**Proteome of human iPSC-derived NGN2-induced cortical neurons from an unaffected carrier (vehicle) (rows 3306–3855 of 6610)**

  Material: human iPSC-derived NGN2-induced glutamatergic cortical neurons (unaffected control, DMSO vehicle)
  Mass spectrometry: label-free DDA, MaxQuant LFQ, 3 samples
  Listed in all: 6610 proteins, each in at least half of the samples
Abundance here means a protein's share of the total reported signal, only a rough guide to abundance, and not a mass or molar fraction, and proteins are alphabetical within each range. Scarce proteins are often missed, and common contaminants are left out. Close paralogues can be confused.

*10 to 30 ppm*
  AACS – Acetoacetyl-CoA synthetase
  ABCA3 – Phospholipid-transporting ATPase ABCA3
  ABHD11 – sn-1-specific diacylglycerol lipase ABHD11
  ABLIM2 – Actin-binding LIM protein 2
  ACBD6 – Acyl-CoA-binding domain-containing protein 6
  ACOT1/ACOT2 – Acyl-coenzyme A thioesterase 1
  ACOX3 – Peroxisomal acyl-coenzyme A oxidase 3
  ACSL1 – Long-chain-fatty-acid--CoA ligase 1
  ACYP2 – Acylphosphatase-2
  ADAM10 – Disintegrin and metalloproteinase domain-containing protein 10
  ADAM11 – Disintegrin and metalloproteinase domain-containing protein 11
  ADAP1 – Arf-GAP with dual PH domain-containing protein 1
  ADGRG1 – Adhesion G-protein coupled receptor G1
  ADGRL1 – Adhesion G protein-coupled receptor L1
  ADNP – Activity-dependent neuroprotector homeobox protein
  AGO1 – Protein argonaute-1
  AGTPBP1 – Cytosolic carboxypeptidase 1
  AKAP8L – A-kinase anchor protein 8-like
  AKT3 – RAC-gamma serine/threonine-protein kinase
  ALDH1L1 – Cytosolic 10-formyltetrahydrofolate dehydrogenase
  ALG10B/ALG10 – Dol-P-Glc:Glc(2)Man(9)GlcNAc(2)-PP-Dol alpha-1,2-glucosyltransferase
  ALG2 – Alpha-1,3/1,6-mannosyltransferase ALG2
  ALG5 – Dolichyl-phosphate beta-glucosyltransferase
  ALG6 – Dolichyl pyrophosphate Man9GlcNAc2 alpha-1,3-glucosyltransferase
  ALG8 – Dolichyl pyrophosphate Glc1Man9GlcNAc2 alpha-1,3-glucosyltransferase
  ALG9 – Alpha-1,2-mannosyltransferase ALG9
  AMER2 – APC membrane recruitment protein 2
  AMFR – E3 ubiquitin-protein ligase AMFR
  AMT – Aminomethyltransferase, mitochondrial
  ANKRD17 – Ankyrin repeat domain-containing protein 17
  ANKRD28 – Serine/threonine-protein phosphatase 6 regulatory ankyrin repeat subunit A
  ANKS1A – Ankyrin repeat and SAM domain-containing protein 1A
  ANTXR2 – Anthrax toxin receptor 2
  AP1S1 – AP-1 complex subunit sigma-1A
  AP1S2 – AP-1 complex subunit sigma-2
  APBA2 – Amyloid-beta A4 precursor protein-binding family A member 2
  APPL1 – DCC-interacting protein 13-alpha
  ARHGAP21 – Rho GTPase-activating protein 21
  ARHGEF18 – Rho guanine nucleotide exchange factor 18
  ARHGEF40 – Rho guanine nucleotide exchange factor 40
  ARID1A – AT-rich interactive domain-containing protein 1A
  ARL15 – ADP-ribosylation factor-like protein 15
  ARL5B – ADP-ribosylation factor-like protein 5B
  ARMC1 – Armadillo repeat-containing protein 1
  ARMC10 – Armadillo repeat-containing protein 10
  ASCC3 – Activating signal cointegrator 1 complex subunit 3
  ASTN1 – Astrotactin-1
  ATF7IP – Activating transcription factor 7-interacting protein 1
  ATPAF1 – ATP synthase mitochondrial F1 complex assembly factor 1
  ATRN – Attractin
  ATXN2 – Ataxin-2
  ATXN7L3 – Ataxin-7-like protein 3
  B3GAT3 – Galactosylgalactosylxylosylprotein 3-beta-glucuronosyltransferase 3
  BAD – Bcl2-associated agonist of cell death
  BCAP29 – B-cell receptor-associated protein 29
  BCAR1 – Breast cancer anti-estrogen resistance protein 1
  BPI – Bactericidal permeability-increasing protein
  BROX – BRO1 domain-containing protein BROX
  BRSK1 – Serine/threonine-protein kinase BRSK1
  BSN – Protein bassoon
  C6orf120 – UPF0669 protein C6orf120
  CAMKK2 – Calcium/calmodulin-dependent protein kinase kinase 2
  CCDC134 – Coiled-coil domain-containing protein 134
  CCDC91 – Coiled-coil domain-containing protein 91
  CCDC93 – Coiled-coil domain-containing protein 93
  CCN2 – CCN family member 2
  CDC16 – Cell division cycle protein 16 homolog
  CDC34 – Ubiquitin-conjugating enzyme E2 R1
  CDC73 – Parafibromin
  CDH6 – Cadherin-6
  CDH8 – Cadherin-8
  CDK6 – Cyclin-dependent kinase 6
  CEBPZOS – Protein CEBPZOS
  CELSR3 – Cadherin EGF LAG seven-pass G-type receptor 3
  CFDP1 – Craniofacial development protein 1
  CHCHD2/CHCHD2P9 – Coiled-coil-helix-coiled-coil-helix domain-containing protein 2
  CHMP7 – Charged multivesicular body protein 7
  CHPF2 – Chondroitin sulfate glucuronyltransferase
  CHST14 – Carbohydrate sulfotransferase 14
  CHURC1 – Protein Churchill
  CIAO2B – Cytosolic iron-sulfur assembly component 2B
  CLCN4 – H(+)/Cl(-) exchange transporter 4
  CLDN6 – Claudin-6
  CLU – Clusterin
  CLUH – Clustered mitochondria protein homolog
  CLYBL – Citramalyl-CoA lyase, mitochondrial
  CNNM2 – Metal transporter CNNM2
  CNOT2 – CCR4-NOT transcription complex subunit 2
  CNOT9 – CCR4-NOT transcription complex subunit 9
  CNR1 – Cannabinoid receptor 1
  COA3 – Cytochrome c oxidase assembly factor 3 homolog, mitochondrial
  COL26A1 – Collagen alpha-1(XXVI) chain
  COMMD3 – COMM domain-containing protein 3
  COMMD9 – COMM domain-containing protein 9
  COPS7A – COP9 signalosome complex subunit 7a
  COQ9 – Ubiquinone biosynthesis protein COQ9, mitochondrial
  CORO2A – Coronin-2A
  COX15 – Heme A synthase COX15
  CPEB4 – Cytoplasmic polyadenylation element-binding protein 4
  CPSF3 – Cleavage and polyadenylation specificity factor subunit 3
  CREB1 – Cyclic AMP-responsive element-binding protein 1
  CRTAP – Cartilage-associated protein
  CSNK1G3 – Casein kinase I isoform gamma-3
  CSTF2 – Cleavage stimulation factor subunit 2
  CTIF – CBP80/20-dependent translation initiation factor
  CTTNBP2NL – CTTNBP2 N-terminal-like protein
  CUL4A – Cullin-4A
  CYGB – Cytoglobin
  DAB2IP – Disabled homolog 2-interacting protein
  DAG1 – Dystroglycan 1
  DCAF7 – DDB1- and CUL4-associated factor 7
  DCHS1 – Protocadherin-16
  DCK – Deoxycytidine kinase
  DCUN1D5 – DCN1-like protein 5
  DEGS1 – Sphingolipid delta(4)-desaturase DES1
  DGKI – Diacylglycerol kinase iota
  DHX16 – Pre-mRNA-splicing factor ATP-dependent RNA helicase DHX16
  DHX29 – ATP-dependent RNA helicase DHX29
  DICER1 – Endoribonuclease Dicer
  DLG4 – Disks large homolog 4
  DLG5 – Disks large homolog 5
  DMAC1 – Distal membrane-arm assembly complex protein 1
  DNAJB5 – DnaJ homolog subfamily B member 5
  DNAJB6 – DnaJ homolog subfamily B member 6
  DOLPP1 – Dolichyldiphosphatase 1
  DPF2 – Zinc finger protein ubi-d4
  DPP10 – Inactive dipeptidyl peptidase 10
  EARS2 – Nondiscriminating glutamyl-tRNA synthetase EARS2, mitochondrial
  EBF3 – Transcription factor COE3
  ECI2 – Enoyl-CoA delta isomerase 2
  EFHD2 – EF-hand domain-containing protein D2
  EFL1 – Elongation factor-like GTPase 1
  EFNB2 – Ephrin-B2
  EHBP1 – EH domain-binding protein 1
  EHD4 – EH domain-containing protein 4
  EIF4EBP1 – Eukaryotic translation initiation factor 4E-binding protein 1
  ELAC2 – Zinc phosphodiesterase ELAC protein 2
  ELP2 – Elongator complex protein 2
  EMC3 – ER membrane protein complex subunit 3
  EMC4 – ER membrane protein complex subunit 4
  EMC6 – ER membrane protein complex subunit 6
  ENTPD6 – Ectonucleoside triphosphate diphosphohydrolase 6
  EPN2 – Epsin-2
  ERGIC3 – Endoplasmic reticulum-Golgi intermediate compartment protein 3
  EXOSC10 – Exosome complex component 10
  EXOSC2 – Exosome complex component RRP4
  EXOSC4 – Exosome complex component RRP41
  EXTL2 – Exostosin-like 2
  FADS1 – Acyl-CoA (8-3)-desaturase
  FAH – Fumarylacetoacetase
  FAM114A2 – Protein FAM114A2
  FAM120B – Constitutive coactivator of peroxisome proliferator-activated receptor gamma
  FANCD2 – Fanconi anemia group D2 protein
  FBXL16 – F-box/LRR-repeat protein 16
  FDXR – NADPH:adrenodoxin oxidoreductase, mitochondrial
  FGD4 – FYVE, RhoGEF and PH domain-containing protein 4
  FHIP2A – FHF complex subunit HOOK interacting protein 2A
  FKBP5 – Peptidyl-prolyl cis-trans isomerase FKBP5
  FLAD1 – FAD synthase
  FLCN – Folliculin
  FSTL1 – Follistatin-related protein 1
  GABRB3/GABRB2/GABRB1 – Gamma-aminobutyric acid receptor subunit beta-3
  GAK – Cyclin-G-associated kinase
  GAN – Gigaxonin
  GAPVD1 – GTPase-activating protein and VPS9 domain-containing protein 1
  GATAD2A – Transcriptional repressor p66-alpha
  GCA – Grancalcin
  GCDH – Glutaryl-CoA dehydrogenase, mitochondrial
  GCLM – Glutamate--cysteine ligase regulatory subunit
  GFOD2 – Glucose-fructose oxidoreductase domain-containing protein 2
  GFRA1 – GDNF family receptor alpha-1
  GGA3 – ADP-ribosylation factor-binding protein GGA3
  GGT7 – Glutathione hydrolase 7
  GIPC1 – PDZ domain-containing protein GIPC1
  GJA1 – Gap junction alpha-1 protein
  GMPPB – Mannose-1-phosphate guanylyltransferase catalytic subunit beta
  GNG7 – Guanine nucleotide-binding protein G(I)/G(S)/G(O) subunit gamma-7
  GOLGA2 – Golgin subfamily A member 2
  GOSR2 – Golgi SNAP receptor complex member 2
  GPM6B – Neuronal membrane glycoprotein M6-b
  GPRASP2 – G-protein coupled receptor-associated sorting protein 2
  GPRIN3 – G protein-regulated inducer of neurite outgrowth 3
  GRK5 – G protein-coupled receptor kinase 5
  GTF2A2 – Transcription initiation factor IIA subunit 2
  GTF2F1 – General transcription factor IIF subunit 1
  GTPBP4 – GTP-binding protein 4
  HABP2 – Factor VII-activating protease
  HEATR5B – HEAT repeat-containing protein 5B
  HEBP1 – Heme-binding protein 1
  HIP1R – Huntingtin-interacting protein 1-related protein
  HMBS – Porphobilinogen deaminase
  HMGCL – Hydroxymethylglutaryl-CoA lyase, mitochondrial
  HPCA – Neuron-specific calcium-binding protein hippocalcin
  HS2ST1 – Heparan sulfate 2-O-sulfotransferase 1
  HSCB – Iron-sulfur cluster co-chaperone protein HscB
  HSDL2 – Hydroxysteroid dehydrogenase-like protein 2
  HSPBP1 – Hsp70-binding protein 1
  HTRA1 – Serine protease HTRA1
  HTT – Huntingtin
  IBA57 – Iron-sulfur cluster assembly factor IBA57, mitochondrial
  IDE – Insulin-degrading enzyme
  IDS – Iduronate 2-sulfatase
  IGFBP3 – Insulin-like growth factor-binding protein 3
  IGLON5 – IgLON family member 5
  IKBIP – Inhibitor of nuclear factor kappa-B kinase-interacting protein
  IMPDH1 – Inosine-5'-monophosphate dehydrogenase 1
  INTS10 – Integrator complex subunit 10
  IRF2BPL – Probable E3 ubiquitin-protein ligase IRF2BPL
  ISCU – Iron-sulfur cluster assembly enzyme ISCU
  JAK1 – Tyrosine-protein kinase JAK1
  KATNB1 – Katanin p80 WD40 repeat-containing subunit B1
  KCMF1 – E3 ubiquitin-protein ligase KCMF1
  KCTD12 – BTB/POZ domain-containing protein KCTD12
  KIAA0319L – Dyslexia-associated protein KIAA0319-like protein
  KIAA0930 – Uncharacterized protein KIAA0930
  KLHL42 – Kelch-like protein 42
  LACTB – Serine beta-lactamase-like protein LACTB, mitochondrial
  LAMA5 – Laminin subunit alpha-5
  LAS1L – Ribosomal biogenesis protein LAS1L
  LCLAT1 – Lysocardiolipin acyltransferase 1
  LDB1 – LIM domain-binding protein 1
  LGALS1 – Galectin-1
  LLGL1 – Lethal(2) giant larvae protein homolog 1
  LMBRD1 – Lysosomal cobalamin transport escort protein LMBD1
  LMBRD2 – G-protein coupled receptor-associated protein LMBRD2
  LRBA – Lipopolysaccharide-responsive and beige-like anchor protein
  LYRM4 – LYR motif-containing protein 4
  LYRM7 – Complex III assembly factor LYRM7
  MAGED1 – Melanoma-associated antigen D1
  MAN1B1 – Endoplasmic reticulum mannosyl-oligosaccharide 1,2-alpha-mannosidase
  MAN2A1 – Alpha-mannosidase 2
  MAP3K7 – Mitogen-activated protein kinase kinase kinase 7
  MAPKAPK5 – MAP kinase-activated protein kinase 5
  MBD3 – Methyl-CpG-binding domain protein 3
  MCAM – Cell surface glycoprotein MUC18
  MCM3 – DNA replication licensing factor MCM3
  MCM5 – DNA replication licensing factor MCM5
  MCM7 – DNA replication licensing factor MCM7
  MCOLN1 – Mucolipin-1
  MCUR1 – Mitochondrial calcium uniporter regulator 1
  MEMO1 – Protein MEMO1
  MGRN1 – E3 ubiquitin-protein ligase MGRN1
  MICAL3 – [F-actin]-monooxygenase MICAL3
  MINDY3 – Ubiquitin carboxyl-terminal hydrolase MINDY-3
  MLYCD – Malonyl-CoA decarboxylase, mitochondrial
  MMAB – Corrinoid adenosyltransferase MMAB
  MMGT1 – ER membrane protein complex subunit 5
  MORC2 – ATPase MORC2
  MOXD1 – DBH-like monooxygenase protein 1
  MPC2 – Mitochondrial pyruvate carrier 2
  MRPL14 – Large ribosomal subunit protein uL14m
  MRPL15 – Large ribosomal subunit protein uL15m
  MRPL17 – Large ribosomal subunit protein bL17m
  MRPL2 – Large ribosomal subunit protein uL2m
  MRPL27 – Large ribosomal subunit protein bL27m
  MRPL33 – Large ribosomal subunit protein bL33m
  MRPL53 – Large ribosomal subunit protein mL53
  MRPL54 – Large ribosomal subunit protein mL54
  MRPL55 – Large ribosomal subunit protein mL55
  MRPL58 – Large ribosomal subunit protein mL62
  MRPS14 – Small ribosomal subunit protein uS14m
  MRPS18A – Large ribosomal subunit protein mL66
  MRPS21 – Small ribosomal subunit protein bS21m
  MRPS26 – Small ribosomal subunit protein mS26
  MRPS33 – Small ribosomal subunit protein mS33
  MRPS34 – Small ribosomal subunit protein mS34
  MRRF – Ribosome-recycling factor, mitochondrial
  MRTO4 – mRNA turnover protein 4 homolog
  MTFR1L – Mitochondrial fission regulator 1-like
  MTIF2 – Translation initiation factor IF-2, mitochondrial
  MTMR7 – Phosphatidylinositol-3-phosphate phosphatase MTMR7
  MTOR – Serine/threonine-protein kinase mTOR
  MTRES1 – Mitochondrial transcription rescue factor 1
  MTREX – Exosome RNA helicase MTR4
  MTUS2 – Microtubule-associated tumor suppressor candidate 2
  MYD88 – Myeloid differentiation primary response protein MyD88
  MYO9A – Unconventional myosin-IXa
  MZT2A/MZT2B – Mitotic-spindle organizing protein 2A
  NAGLU – Alpha-N-acetylglucosaminidase
  NAT10 – RNA cytidine acetyltransferase
  NCOA5 – Nuclear receptor coactivator 5
  NDEL1 – Nuclear distribution protein nudE-like 1
  NDRG1 – Protein NDRG1
  NDUFB1 – NADH dehydrogenase [ubiquinone] 1 beta subcomplex subunit 1
  NDUFC1 – NADH dehydrogenase [ubiquinone] 1 subunit C1, mitochondrial
  NELFB – Negative elongation factor B
  NELFCD – Negative elongation factor C/D
  NENF – Neudesin
  NF1 – Neurofibromin
  NFS1 – Cysteine desulfurase
  NHERF1 – Na(+)/H(+) exchange regulatory cofactor NHE-RF1
  NIF3L1 – NIF3-like protein 1
  NIPA1 – Magnesium transporter NIPA1
  NISCH – Nischarin
  NLGN2 – Neuroligin-2
  NLGN3 – Neuroligin-3
  NMD3 – 60S ribosomal export protein NMD3
  NOL4L – Nucleolar protein 4-like
  NPDC1 – Neural proliferation differentiation and control protein 1
  NR2F6 – Nuclear receptor subfamily 2 group F member 6
  NRP2 – Neuropilin-2
  NRXN2 – Neurexin-2
  NSG1 – Neuronal vesicle trafficking-associated protein 1
  NSUN4 – 5-cytosine rRNA methyltransferase NSUN4
  NT5C3A – Cytosolic 5'-nucleotidase 3A
  NT5DC1 – 5'-nucleotidase domain-containing protein 1
  NUBPL – Iron-sulfur cluster transfer protein NUBPL
  NUDT12 – NAD-capped RNA hydrolase NUDT12
  NUDT16L1 – Tudor-interacting repair regulator protein
  NUDT9 – ADP-ribose pyrophosphatase, mitochondrial
  NUP107 – Nuclear pore complex protein Nup107
  NUP43 – Nucleoporin Nup43
  NUP50 – Nuclear pore complex protein Nup50
  NUP85 – Nuclear pore complex protein Nup85
  NUP98 – Nuclear pore complex protein Nup98-Nup96
  NXF1 – Nuclear RNA export factor 1
  ORC5 – Origin recognition complex subunit 5
  OSBPL2 – Oxysterol-binding protein-related protein 2
  OSTF1 – Osteoclast-stimulating factor 1
  P3H1 – Prolyl 3-hydroxylase 1
  PAIP2 – Polyadenylate-binding protein-interacting protein 2
  PANK4 – 4'-phosphopantetheine phosphatase
  PAPOLA – Poly(A) polymerase alpha
  PCDH7 – Protocadherin-7
  PDCD4 – Programmed cell death protein 4
  PDPK1/PDPK2P – 3-phosphoinositide-dependent protein kinase 1
  PDPR – Pyruvate dehydrogenase phosphatase regulatory subunit, mitochondrial
  PDS5B – Sister chromatid cohesion protein PDS5 homolog B
  PDXDC1 – Pyridoxal-dependent decarboxylase domain-containing protein 1
  PDZD11 – PDZ domain-containing protein 11
  PEG10 – Retrotransposon-derived protein PEG10
  PELI2 – E3 ubiquitin-protein ligase pellino homolog 2
  PENK – Proenkephalin-A
  PES1 – Pescadillo homolog
  PEX14 – Peroxisomal membrane protein PEX14
  PEX5L – PEX5-related protein
  PHF24 – PHD finger protein 24
  PHF6 – PHD finger protein 6
  PI4K2A – Phosphatidylinositol 4-kinase type 2-alpha
  PIGU – GPI-anchor transamidase component PIGU
  PIP4K2C – Phosphatidylinositol 5-phosphate 4-kinase type-2 gamma
  PJA2 – E3 ubiquitin-protein ligase Praja-2
  PKN1 – Serine/threonine-protein kinase N1
  PLCB4 – 1-phosphatidylinositol 4,5-bisphosphate phosphodiesterase beta-4
  PLCD1 – 1-phosphatidylinositol 4,5-bisphosphate phosphodiesterase delta-1
  PLEKHA5 – Pleckstrin homology domain-containing family A member 5
  PLEKHD1 – Pleckstrin homology domain-containing family D member 1
  PLOD3 – Multifunctional procollagen lysine hydroxylase and glycosyltransferase LH3
  PLRG1 – Pleiotropic regulator 1
  PLSCR3 – Phospholipid scramblase 3
  PLXNB1 – Plexin-B1
  PLXNB2 – Plexin-B2
  PMM1 – Phosphomannomutase 1
  PNMA2 – Paraneoplastic antigen Ma2
  PNPLA8 – Calcium-independent phospholipase A2-gamma
  POGLUT2 – Protein O-glucosyltransferase 2
  POGZ – Pogo transposable element with ZNF domain
  POLB – DNA polymerase beta
  POLR2E – DNA-directed RNA polymerases I, II, and III subunit RPABC1
  PPCS – Phosphopantothenate--cysteine ligase
  PPM1L – Protein phosphatase 1L
  PPP1R13B – Apoptosis-stimulating of p53 protein 1
  PPP6R2 – Serine/threonine-protein phosphatase 6 regulatory subunit 2
  PPT2 – Lysosomal thioesterase PPT2
  PROS1 – Vitamin K-dependent protein S
  PRRC2A – Protein PRRC2A
  PRRC2B – Protein PRRC2B
  PSMG4 – Proteasome assembly chaperone 4
  PTDSS1 – Phosphatidylserine synthase 1
  PTK2 – Focal adhesion kinase 1
  PTK7 – Inactive tyrosine-protein kinase 7
  PTP4A1 – Protein tyrosine phosphatase type IVA 1
  PTPN12 – Tyrosine-protein phosphatase non-receptor type 12
  PURB – Transcriptional regulator protein Pur-beta
  PUS7 – Pseudouridylate synthase 7 homolog
  PXDN – Peroxidasin homolog
  PXN – Paxillin
  QSOX1 – Sulfhydryl oxidase 1
  RAB11FIP1 – Rab11 family-interacting protein 1
  RAB11FIP2 – Rab11 family-interacting protein 2
  RAB15 – Ras-related protein Rab-15
  RAB22A – Ras-related protein Rab-22A
  RABL2B/RABL2A – Rab-like protein 2B
  RABL6 – Rab-like protein 6
  RAD21 – Double-strand-break repair protein rad21 homolog
  RAF1 – RAF proto-oncogene serine/threonine-protein kinase
  RAMAC – RNA guanine-N7 methyltransferase activating subunit
  RAP2B – Ras-related protein Rap-2b
  RBM12B – RNA-binding protein 12B
  RBM17 – Splicing factor 45
  RBMXL1 – RNA binding motif protein, X-linked-like-1
  RFC5 – Replication factor C subunit 5
  RIMS3 – Regulating synaptic membrane exocytosis protein 3
  RIPK1 – Receptor-interacting serine/threonine-protein kinase 1
  RNF20 – E3 ubiquitin-protein ligase BRE1A
  RNF25 – E3 ubiquitin-protein ligase RNF25
  RNF7 – RING-box protein 2
  RNPEP – Aminopeptidase B
  ROGDI – Protein rogdi homolog
  RP2 – Protein XRP2
  RPE – Ribulose-phosphate 3-epimerase
  RPP30 – Ribonuclease P protein subunit p30
  RPRD1A – Regulation of nuclear pre-mRNA domain-containing protein 1A
  RRM2B – Ribonucleoside-diphosphate reductase subunit M2 B
  RRP12 – RRP12-like protein
  RUNDC3B – RUN domain-containing protein 3B
  RUSF1 – RUS family member 1
  SAFB2 – Scaffold attachment factor B2
  SARAF – Store-operated calcium entry-associated regulatory factor
  SCAF8 – SR-related and CTD-associated factor 8
  SCAMP4 – Secretory carrier-associated membrane protein 4
  SCD5 – Stearoyl-CoA desaturase 5
  SCRIB – Protein scribble homolog
  SDHAF4 – Succinate dehydrogenase assembly factor 4, mitochondrial
  SDR39U1 – Epimerase family protein SDR39U1
  SEC16A – Protein transport protein Sec16A
  SEC23B – Protein transport protein Sec23B
  SEC23IP – SEC23-interacting protein
  SEC24B – Protein transport protein Sec24B
  SEC61A2 – Protein transport protein Sec61 subunit alpha isoform 2
  SEH1L – Nucleoporin SEH1
  SEMA3C – Semaphorin-3C
  SEMA4C – Semaphorin-4C
  SERPINB6 – Serpin B6
  SH3D19 – SH3 domain-containing protein 19
  SH3GL2 – Endophilin-A1
  SHPK – Sedoheptulokinase
  SIPA1L3 – Signal-induced proliferation-associated 1-like protein 3
  SIRT5 – NAD-dependent protein deacylase sirtuin-5, mitochondrial
  SKIC2 – Superkiller complex protein 2
  SLAIN2 – SLAIN motif-containing protein 2
  SLC17A6 – Vesicular glutamate transporter 2
  SLC18A3 – Vesicular acetylcholine transporter
  SLC22A17 – Solute carrier family 22 member 17
  SLC25A10 – Mitochondrial dicarboxylate carrier
  SLC25A46 – Mitochondrial outer membrane protein SLC25A46
  SLC30A9 – Proton-coupled zinc antiporter SLC30A9, mitochondrial
  SLC35B2 – Adenosine 3'-phospho 5'-phosphosulfate transporter 1
  SLC37A4 – Glucose-6-phosphate exchanger SLC37A4
  SLC38A2 – Sodium-coupled neutral amino acid symporter 2
  SLC38A7 – Sodium-coupled neutral amino acid transporter 7
  SLC39A14 – Metal cation symporter ZIP14
  SLC44A5 – Choline transporter-like protein 5
  SLC8A1 – Sodium/calcium exchanger 1
  SLC8A2 – Sodium/calcium exchanger 2
  SLIT1 – Slit homolog 1 protein
  SMAD4 – Mothers against decapentaplegic homolog 4
  SMARCD1 – SWI/SNF-related matrix-associated actin-dependent regulator of chromatin subfamily D member 1
  SMG1 – Serine/threonine-protein kinase SMG1
  SMYD3 – Histone-lysine N-methyltransferase SMYD3
  SORBS2 – Sorbin and SH3 domain-containing protein 2
  SOS1 – Son of sevenless homolog 1
  SPIN1 – Spindlin-1
  SPTLC2 – Serine palmitoyltransferase 2
  SQLE – Squalene monooxygenase
  SREK1 – Splicing regulatory glutamine/lysine-rich protein 1
  SRPK1 – SRSF protein kinase 1
  SRPRA – Signal recognition particle receptor subunit alpha
  SRPX2 – Sushi repeat-containing protein SRPX2
  SS18L1 – Calcium-responsive transactivator
  SST – Somatostatin
  ST8SIA1 – Alpha-N-acetylneuraminide alpha-2,8-sialyltransferase
  STAMBP – STAM-binding protein
  STARD3NL – STARD3 N-terminal-like protein
  STAT1 – Signal transducer and activator of transcription 1-alpha/beta
  STK26 – Serine/threonine-protein kinase 26
  STK4 – Serine/threonine-protein kinase 4
  STMN4 – Stathmin-4
  STRIP1 – Striatin-interacting protein 1
  STRN – Striatin
  STX18 – Syntaxin-18
  STX4 – Syntaxin-4
  SUN1 – SUN domain-containing protein 1
  SUPT5H – Transcription elongation factor SPT5
  SURF1 – Surfeit locus protein 1
  SV2B – Synaptic vesicle glycoprotein 2B
  SVIP – Small VCP/p97-interacting protein
  SYK – Tyrosine-protein kinase SYK
  SYNGR1 – Synaptogyrin-1
  TAB2 – TGF-beta-activated kinase 1 and MAP3K7-binding protein 2
  TACC2 – Transforming acidic coiled-coil-containing protein 2
  TAMM41 – Phosphatidate cytidylyltransferase, mitochondrial
  TAPT1 – Transmembrane anterior posterior transformation protein 1 homolog
  TARS2 – Threonine--tRNA ligase, mitochondrial
  TBC1D9B – TBC1 domain family member 9B
  TBL2 – Transducin beta-like protein 2
  TCEAL2 – Transcription elongation factor A protein-like 2
  TCF25 – Ribosome quality control complex subunit TCF25
  TECPR1 – Tectonin beta-propeller repeat-containing protein 1
  TENM3 – Teneurin-3
  THEM6 – Protein THEM6
  TIMM22 – Mitochondrial import inner membrane translocase subunit Tim22
  TIMMDC1 – Complex I assembly factor TIMMDC1, mitochondrial
  TMBIM6 – Bax inhibitor 1
  TMEM115 – Transmembrane protein 115
  TMEM132A – Transmembrane protein 132A
  TMEM184C – Transmembrane protein 184C
  TMEM192 – Transmembrane protein 192
  TMEM205 – Transmembrane protein 205
  TMEM233 – Transmembrane protein 233
  TMEM41B – Transmembrane protein 41B
  TMEM50A – Transmembrane protein 50A
  TMEM9 – Proton-transporting V-type ATPase complex assembly regulator TMEM9
  TMPPE – Transmembrane protein with metallophosphoesterase domain
  TMTC4 – Protein O-mannosyl-transferase TMTC4
  TMX2 – Thioredoxin-related transmembrane protein 2
  TOMM40L – Mitochondrial import receptor subunit TOM40B
  TOR1A – Torsin-1A
  TOR1AIP2 – Torsin-1A-interacting protein 2
  TP53RK – EKC/KEOPS complex subunit TP53RK
  TPST1 – Protein-tyrosine sulfotransferase 1
  TRAF6 – TNF receptor-associated factor 6
  TRAPPC10 – Trafficking protein particle complex subunit 10
  TRAPPC4 – Trafficking protein particle complex subunit 4
  TRAPPC9 – Trafficking protein particle complex subunit 9
  TRIM46 – Tripartite motif-containing protein 46
  TRIM71 – E3 ubiquitin-protein ligase TRIM71
  TSPAN6 – Tetraspanin-6
  TUBGCP2 – Gamma-tubulin complex component 2
  U2SURP – U2 snRNP-associated SURP motif-containing protein
  UBE2B/UBE2A – Ubiquitin-conjugating enzyme E2 B
  UBE2F – NEDD8-conjugating enzyme UBE2F
  UBE4B – Ubiquitin conjugation factor E4 B
  UBTF – Nucleolar transcription factor 1
  UBXN4 – UBX domain-containing protein 4
  UBXN6 – UBX domain-containing protein 6
  UFL1 – E3 UFM1-protein ligase 1
  USP34 – Ubiquitin carboxyl-terminal hydrolase 34
  VAMP1 – Vesicle-associated membrane protein 1
  VCPIP1 – Deubiquitinating protein VCPIP1
  VEZT – Vezatin
  VPS11 – Vacuolar protein sorting-associated protein 11 homolog
  VPS13C – Intermembrane lipid transfer protein VPS13C
  VPS41 – Vacuolar protein sorting-associated protein 41 homolog
  VPS50 – Syndetin
  VPS51 – Vacuolar protein sorting-associated protein 51 homolog
  VPS53 – Vacuolar protein sorting-associated protein 53 homolog
  VTI1A – Vesicle transport through interaction with t-SNAREs homolog 1A
  WARS2 – Tryptophan--tRNA ligase, mitochondrial
  WASF3 – Actin-binding protein WASF3
  WASH3P/WASH2P/WASHC1/… – Putative WAS protein family homolog 3
  WDR26 – WD repeat-containing protein 26
  XKR7 – XK-related protein 7
  YTHDC1 – YTH domain-containing protein 1
  ZC3H15 – Zinc finger CCCH domain-containing protein 15
  ZC3H7B – Zinc finger CCCH domain-containing protein 7B
  ZCCHC3 – Zinc finger CCHC domain-containing protein 3
  ZNF462 – Zinc finger protein 462
  ZNRD2 – Protein ZNRD2
  ZPR1 – Zinc finger protein ZPR1